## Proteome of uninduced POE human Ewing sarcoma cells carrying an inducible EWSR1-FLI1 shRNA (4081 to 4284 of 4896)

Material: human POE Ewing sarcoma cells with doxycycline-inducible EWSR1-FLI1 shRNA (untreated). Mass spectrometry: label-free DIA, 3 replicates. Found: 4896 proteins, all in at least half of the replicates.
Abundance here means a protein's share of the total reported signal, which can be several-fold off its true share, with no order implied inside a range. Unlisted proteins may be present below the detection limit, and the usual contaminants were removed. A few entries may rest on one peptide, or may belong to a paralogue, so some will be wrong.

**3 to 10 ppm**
{"Gene": "ABHD14B", "Protein name": "Putative protein-lysine deacylase ABHD14B"}
{"Gene": "ABRACL", "Protein name": "Costars family protein ABRACL"}
{"Gene": "ACAA1", "Protein name": "3-ketoacyl-CoA thiolase, peroxisomal"}
{"Gene": "ACADS", "Protein name": "Short-chain specific acyl-CoA dehydrogenase, mitochondrial"}
{"Gene": "ADGRE5", "Protein name": "Adhesion G protein-coupled receptor E5"}
{"Gene": "ALKAL2", "Protein name": "ALK and LTK ligand 2"}
{"Gene": "ALKBH2", "Protein name": "DNA oxidative demethylase ALKBH2"}
{"Gene": "AMER2", "Protein name": "APC membrane recruitment protein 2"}
{"Gene": "ANKMY2", "Protein name": "Ankyrin repeat and MYND domain-containing protein 2"}
{"Gene": "ANKRD28", "Protein name": "Serine/threonine-protein phosphatase 6 regulatory ankyrin repeat subunit A"}
{"Gene": "AP4B1", "Protein name": "AP-4 complex subunit beta-1"}
{"Gene": "APBB1", "Protein name": "Amyloid beta precursor protein binding family B member 1"}
{"Gene": "ARB2A", "Protein name": "Cotranscriptional regulator ARB2A"}
{"Gene": "ARHGEF10", "Protein name": "Rho guanine nucleotide exchange factor 10"}
{"Gene": "ASCC1", "Protein name": "Activating signal cointegrator 1 complex subunit 1"}
{"Gene": "ATE1", "Protein name": "Arginyl-tRNA--protein transferase 1"}
{"Gene": "ATP5F1D", "Protein name": "ATP synthase F(1) complex subunit delta, mitochondrial"}
{"Gene": "ATP5PF", "Protein name": "ATP synthase peripheral stalk subunit F6, mitochondrial"}
{"Gene": "AURKB", "Protein name": "Aurora kinase B"}
{"Gene": "BMI1", "Protein name": "Polycomb complex protein BMI-1"}
{"Gene": "BPIFA2", "Protein name": "BPI fold-containing family A member 2"}
{"Gene": "BRCC3", "Protein name": "Lys-63-specific deubiquitinase BRCC36"}
{"Gene": "BRD8", "Protein name": "Bromodomain-containing protein 8"}
{"Gene": "BRI3BP", "Protein name": "BRI3-binding protein"}
{"Gene": "BSDC1", "Protein name": "BSD domain-containing protein 1"}
{"Gene": "BUD13", "Protein name": "BUD13 homolog"}
{"Gene": "C17orf75", "Protein name": "Protein Njmu-R1"}
{"Gene": "C2orf49", "Protein name": "Ashwin"}
{"Gene": "C8orf82", "Protein name": "UPF0598 protein C8orf82"}
{"Gene": "CCNA2", "Protein name": "Cyclin-A2"}
{"Gene": "CD46", "Protein name": "Membrane cofactor protein"}
{"Gene": "CDKN2A", "Protein name": "Cyclin-dependent kinase inhibitor 2A"}
{"Gene": "CHCHD2", "Protein name": "Coiled-coil-helix-coiled-coil-helix domain-containing protein 2"}
{"Gene": "CHCHD6", "Protein name": "MICOS complex subunit MIC25"}
{"Gene": "CHEK1", "Protein name": "Serine/threonine-protein kinase Chk1"}
{"Gene": "CHMP1B", "Protein name": "Charged multivesicular body protein 1b"}
{"Gene": "CHMP7", "Protein name": "Charged multivesicular body protein 7"}
{"Gene": "CLCN3", "Protein name": "H(+)/Cl(-) exchange transporter 3"}
{"Gene": "COMMD4", "Protein name": "COMM domain-containing protein 4"}
{"Gene": "COQ9", "Protein name": "Ubiquinone biosynthesis protein COQ9, mitochondrial"}
{"Gene": "COX15", "Protein name": "Heme A synthase COX15"}
{"Gene": "CPB2", "Protein name": "Carboxypeptidase B2"}
{"Gene": "CREB1", "Protein name": "Cyclic AMP-responsive element-binding protein 1"}
{"Gene": "CREBBP", "Protein name": "CREB-binding protein"}
{"Gene": "CSPG4", "Protein name": "Chondroitin sulfate proteoglycan 4"}
{"Gene": "CYP2S1", "Protein name": "Cytochrome P450 2S1"}
{"Gene": "DDHD2", "Protein name": "Triacylglycerol hydrolase DDHD2"}
{"Gene": "DDX51", "Protein name": "ATP-dependent RNA helicase DDX51"}
{"Gene": "DIAPH2", "Protein name": "Protein diaphanous homolog 2"}
{"Gene": "DLC1", "Protein name": "Rho GTPase-activating protein 7"}
{"Gene": "DPY30", "Protein name": "Protein dpy-30 homolog"}
{"Gene": "ECT2", "Protein name": "Protein ECT2"}
{"Gene": "EIF4ENIF1", "Protein name": "Eukaryotic translation initiation factor 4E transporter"}
{"Gene": "EMC10", "Protein name": "ER membrane protein complex subunit 10"}
{"Gene": "EPHA3", "Protein name": "Ephrin type-A receptor 3"}
{"Gene": "EPM2AIP1", "Protein name": "EPM2A-interacting protein 1"}
{"Gene": "ERCC3", "Protein name": "General transcription and DNA repair factor IIH helicase/translocase subunit XPB"}
{"Gene": "ERG28", "Protein name": "Ergosterol biosynthetic protein 28 homolog"}
{"Gene": "FBLIM1", "Protein name": "Filamin-binding LIM protein 1"}
{"Gene": "FBLN1", "Protein name": "Fibulin-1"}
{"Gene": "FBXO3", "Protein name": "F-box only protein 3"}
{"Gene": "FDXR", "Protein name": "NADPH:adrenodoxin oxidoreductase, mitochondrial"}
{"Gene": "FGD1", "Protein name": "FYVE, RhoGEF and PH domain-containing protein 1"}
{"Gene": "FIBP", "Protein name": "Acidic fibroblast growth factor intracellular-binding protein"}
{"Gene": "FLYWCH2", "Protein name": "FLYWCH family member 2"}
{"Gene": "FNBP4", "Protein name": "Formin-binding protein 4"}
{"Gene": "GDPD1", "Protein name": "Lysophospholipase D GDPD1"}
{"Gene": "GMIP", "Protein name": "GEM-interacting protein"}
{"Gene": "GNAS", "Protein name": "Guanine nucleotide-binding protein G(s) subunit alpha isoforms XLas"}
{"Gene": "GNPNAT1", "Protein name": "Glucosamine 6-phosphate N-acetyltransferase"}
{"Gene": "GOLGA5", "Protein name": "Golgin subfamily A member 5"}
{"Gene": "GOLGA7", "Protein name": "Golgin subfamily A member 7"}
{"Gene": "GOLM1", "Protein name": "Golgi membrane protein 1"}
{"Gene": "GPAT4", "Protein name": "Glycerol-3-phosphate acyltransferase 4"}
{"Gene": "GPX1", "Protein name": "Glutathione peroxidase 1"}
{"Gene": "GRK5", "Protein name": "G protein-coupled receptor kinase 5"}
{"Gene": "HACD2", "Protein name": "Very-long-chain (3R)-3-hydroxyacyl-CoA dehydratase 2"}
{"Gene": "HECW2", "Protein name": "E3 ubiquitin-protein ligase HECW2"}
{"Gene": "HMGN4", "Protein name": "High mobility group nucleosome-binding domain-containing protein 4"}
{"Gene": "HOOK2", "Protein name": "Protein Hook homolog 2"}
{"Gene": "HVCN1", "Protein name": "Voltage-gated hydrogen channel 1"}
{"Gene": "INTS11", "Protein name": "Integrator complex subunit 11"}
{"Gene": "INTS12", "Protein name": "Integrator complex subunit 12"}
{"Gene": "INTS8", "Protein name": "Integrator complex subunit 8"}
{"Gene": "ISG15", "Protein name": "Ubiquitin-like protein ISG15"}
{"Gene": "ISOC1", "Protein name": "Isochorismatase domain-containing protein 1"}
{"Gene": "ITSN1", "Protein name": "Intersectin-1"}
{"Gene": "KCTD10", "Protein name": "BTB/POZ domain-containing adapter for CUL3-mediated RhoA degradation protein 3"}
{"Gene": "KLB", "Protein name": "Beta-klotho"}
{"Gene": "KMT2B", "Protein name": "Histone-lysine N-methyltransferase 2B"}
{"Gene": "KTI12", "Protein name": "Protein KTI12 homolog"}
{"Gene": "LAGE3", "Protein name": "EKC/KEOPS complex subunit LAGE3"}
{"Gene": "LAMTOR2", "Protein name": "Ragulator complex protein LAMTOR2"}
{"Gene": "LAMTOR4", "Protein name": "Ragulator complex protein LAMTOR4"}
{"Gene": "LEG1", "Protein name": "Protein LEG1 homolog"}
{"Gene": "LIMS1", "Protein name": "LIM and senescent cell antigen-like-containing domain protein 1"}
{"Gene": "LRRC20", "Protein name": "Leucine-rich repeat-containing protein 20"}
{"Gene": "LSAMP", "Protein name": "Limbic system-associated membrane protein"}
{"Gene": "MAP3K2", "Protein name": "Mitogen-activated protein kinase kinase kinase 2"}
{"Gene": "MAPK9", "Protein name": "Mitogen-activated protein kinase 9"}
{"Gene": "ME3", "Protein name": "NADP-dependent malic enzyme, mitochondrial"}
{"Gene": "MKLN1", "Protein name": "Muskelin"}
{"Gene": "MRPL32", "Protein name": "Large ribosomal subunit protein bL32m"}
{"Gene": "MSMO1", "Protein name": "Methylsterol monooxygenase 1"}
{"Gene": "MT-ND2", "Protein name": "NADH-ubiquinone oxidoreductase chain 2"}
{"Gene": "MT-ND6", "Protein name": "NADH-ubiquinone oxidoreductase chain 6"}
{"Gene": "MTMR14", "Protein name": "Phosphatidylinositol-3,5-bisphosphate 3-phosphatase MTMR14"}
{"Gene": "MYCBP", "Protein name": "c-Myc-binding protein"}
{"Gene": "NABP2", "Protein name": "SOSS complex subunit B1"}
{"Gene": "NDUFAF1", "Protein name": "Complex I intermediate-associated protein 30, mitochondrial"}
{"Gene": "NDUFB1", "Protein name": "NADH dehydrogenase [ubiquinone] 1 beta subcomplex subunit 1"}
{"Gene": "NDUFC2", "Protein name": "NADH dehydrogenase [ubiquinone] 1 subunit C2"}
{"Gene": "NEMP1", "Protein name": "Nuclear envelope integral membrane protein 1"}
{"Gene": "NFATC2IP", "Protein name": "NFATC2-interacting protein"}
{"Gene": "NIT1", "Protein name": "Deaminated glutathione amidase"}
{"Gene": "NLRP2", "Protein name": "NACHT, LRR and PYD domains-containing protein 2"}
{"Gene": "NOP9", "Protein name": "Nucleolar protein 9"}
{"Gene": "OXA1L", "Protein name": "Mitochondrial inner membrane protein OXA1L"}
{"Gene": "OXSM", "Protein name": "3-oxoacyl-[acyl-carrier-protein] synthase, mitochondrial"}
{"Gene": "PAAF1", "Protein name": "Proteasomal ATPase-associated factor 1"}
{"Gene": "PAM16", "Protein name": "Mitochondrial import inner membrane translocase subunit TIM16"}
{"Gene": "PANK2", "Protein name": "Pantothenate kinase 2, mitochondrial"}
{"Gene": "PCF11", "Protein name": "Pre-mRNA cleavage complex 2 protein Pcf11"}
{"Gene": "PHF23", "Protein name": "PHD finger protein 23"}
{"Gene": "PHPT1", "Protein name": "14 kDa phosphohistidine phosphatase"}
{"Gene": "PIGR", "Protein name": "Polymeric immunoglobulin receptor"}
{"Gene": "PIP5K1A", "Protein name": "Phosphatidylinositol 4-phosphate 5-kinase type-1 alpha"}
{"Gene": "PNISR", "Protein name": "Arginine/serine-rich protein PNISR"}
{"Gene": "POGLUT1", "Protein name": "Protein O-glucosyltransferase 1"}
{"Gene": "POGLUT2", "Protein name": "Protein O-glucosyltransferase 2"}
{"Gene": "POLG2", "Protein name": "DNA polymerase subunit gamma-2"}
{"Gene": "POLR2F", "Protein name": "DNA-directed RNA polymerases I, II, and III subunit RPABC2"}
{"Gene": "POP4", "Protein name": "Ribonuclease P protein subunit p29"}
{"Gene": "PPP2R2D", "Protein name": "Serine/threonine-protein phosphatase 2A 55 kDa regulatory subunit B delta isoform"}
{"Gene": "PRCC", "Protein name": "Proline-rich protein PRCC"}
{"Gene": "PRPF40B", "Protein name": "Pre-mRNA-processing factor 40 homolog B"}
{"Gene": "PTDSS1", "Protein name": "Phosphatidylserine synthase 1"}
{"Gene": "PTP4A2", "Protein name": "Protein tyrosine phosphatase type IVA 2"}
{"Gene": "PTS", "Protein name": "6-pyruvoyl tetrahydrobiopterin synthase"}
{"Gene": "RAB3B", "Protein name": "Ras-related protein Rab-3B"}
{"Gene": "RAB44", "Protein name": "Ras-related protein Rab-44"}
{"Gene": "RABAC1", "Protein name": "Prenylated Rab acceptor protein 1"}
{"Gene": "RBPJ", "Protein name": "Recombining binding protein suppressor of hairless"}
{"Gene": "RETSAT", "Protein name": "All-trans-retinol 13,14-reductase"}
{"Gene": "REXO4", "Protein name": "RNA exonuclease 4"}
{"Gene": "RMND1", "Protein name": "Required for meiotic nuclear division protein 1 homolog"}
{"Gene": "RPIA", "Protein name": "Ribose-5-phosphate isomerase"}
{"Gene": "RPP40", "Protein name": "Ribonuclease P protein subunit p40"}
{"Gene": "RRP8", "Protein name": "Ribosomal RNA-processing protein 8"}
{"Gene": "RUNX3", "Protein name": "Runt-related transcription factor 3"}
{"Gene": "RXRA", "Protein name": "Retinoic acid receptor RXR-alpha"}
{"Gene": "SAAL1", "Protein name": "Protein SAAL1"}
{"Gene": "SEPTIN3", "Protein name": "Neuronal-specific septin-3"}
{"Gene": "SFT2D3", "Protein name": "Vesicle transport protein SFT2C"}
{"Gene": "SH3GL3", "Protein name": "Endophilin-A3"}
{"Gene": "SIRT5", "Protein name": "NAD-dependent protein deacylase sirtuin-5, mitochondrial"}
{"Gene": "SLAIN2", "Protein name": "SLAIN motif-containing protein 2"}
{"Gene": "SLC12A9", "Protein name": "Solute carrier family 12 member 9"}
{"Gene": "SLC25A17", "Protein name": "Peroxisomal membrane protein PMP34"}
{"Gene": "SLC2A1", "Protein name": "Solute carrier family 2, facilitated glucose transporter member 1"}
{"Gene": "SLC31A1", "Protein name": "High affinity copper uptake protein 1"}
{"Gene": "SLC35E1", "Protein name": "Solute carrier family 35 member E1"}
{"Gene": "SLC4A1", "Protein name": "Band 3 anion transport protein"}
{"Gene": "SLU7", "Protein name": "Pre-mRNA-splicing factor SLU7"}
{"Gene": "SMYD3", "Protein name": "Histone-lysine N-methyltransferase SMYD3"}
{"Gene": "SNAPIN", "Protein name": "SNARE-associated protein Snapin"}
{"Gene": "SNUPN", "Protein name": "Snurportin-1"}
{"Gene": "SOD2", "Protein name": "Superoxide dismutase [Mn], mitochondrial"}
{"Gene": "SORBS1", "Protein name": "Sorbin and SH3 domain-containing protein 1"}
{"Gene": "SP140L", "Protein name": "Nuclear body protein SP140-like protein"}
{"Gene": "SRGAP2", "Protein name": "SLIT-ROBO Rho GTPase-activating protein 2"}
{"Gene": "SSC5D", "Protein name": "Soluble scavenger receptor cysteine-rich domain-containing protein SSC5D"}
{"Gene": "STARD3NL", "Protein name": "STARD3 N-terminal-like protein"}
{"Gene": "STK24", "Protein name": "Serine/threonine-protein kinase 24"}
{"Gene": "STK25", "Protein name": "Serine/threonine-protein kinase 25"}
{"Gene": "SUDS3", "Protein name": "Sin3 histone deacetylase corepressor complex component SDS3"}
{"Gene": "SV2A", "Protein name": "Synaptic vesicle glycoprotein 2A"}
{"Gene": "SV2B", "Protein name": "Synaptic vesicle glycoprotein 2B"}
{"Gene": "TAOK2", "Protein name": "Serine/threonine-protein kinase TAO2"}
{"Gene": "TAPBP", "Protein name": "Tapasin"}
{"Gene": "TEX9", "Protein name": "Testis-expressed protein 9"}
{"Gene": "TFB1M", "Protein name": "Dimethyladenosine transferase 1, mitochondrial"}
{"Gene": "TMEM201", "Protein name": "Transmembrane protein 201"}
{"Gene": "TMEM9", "Protein name": "Proton-transporting V-type ATPase complex assembly regulator TMEM9"}
{"Gene": "TNFAIP8", "Protein name": "Tumor necrosis factor alpha-induced protein 8"}
{"Gene": "TOPAZ1", "Protein name": "Protein TOPAZ1"}
{"Gene": "TRIM23", "Protein name": "E3 ubiquitin-protein ligase TRIM23"}
{"Gene": "TRIM24", "Protein name": "Transcription intermediary factor 1-alpha"}
{"Gene": "TRIM27", "Protein name": "Zinc finger protein RFP"}
{"Gene": "TRIP4", "Protein name": "Activating signal cointegrator 1"}
{"Gene": "TSC1", "Protein name": "Hamartin"}
{"Gene": "TSPAN5", "Protein name": "Tetraspanin-5"}
{"Gene": "TTC33", "Protein name": "Tetratricopeptide repeat protein 33"}
{"Gene": "UBAC1", "Protein name": "Ubiquitin-associated domain-containing protein 1"}
{"Gene": "UBE2A", "Protein name": "Ubiquitin-conjugating enzyme E2 A"}
{"Gene": "UBE2Q1", "Protein name": "Ubiquitin-conjugating enzyme E2 Q1"}
{"Gene": "UBQLN4", "Protein name": "Ubiquilin-4"}
{"Gene": "UNC119", "Protein name": "Protein unc-119 homolog A"}
{"Gene": "VAMP7", "Protein name": "Vesicle-associated membrane protein 7"}
{"Gene": "VPS35L", "Protein name": "VPS35 endosomal protein-sorting factor-like"}
{"Gene": "WRNIP1", "Protein name": "ATPase WRNIP1"}
{"Gene": "YEATS4", "Protein name": "YEATS domain-containing protein 4"}
{"Gene": "YIF1B", "Protein name": "Protein YIF1B"}
{"Gene": "ZNF593", "Protein name": "Zinc finger protein 593"}